== Rattus norvegicus Sult1c2al1 – Sulfotransferase ==

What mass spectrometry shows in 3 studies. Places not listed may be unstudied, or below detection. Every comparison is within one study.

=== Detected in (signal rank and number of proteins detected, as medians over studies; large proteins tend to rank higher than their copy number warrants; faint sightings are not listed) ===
- kidney; #850 of 5100 (3 studies, 590 to 2800)

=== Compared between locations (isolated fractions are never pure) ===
- Rattus norvegicus | lung vs kidney | quantified only in kidney (n=4)
- Rattus norvegicus | testis vs kidney | quantified only in kidney (n=4)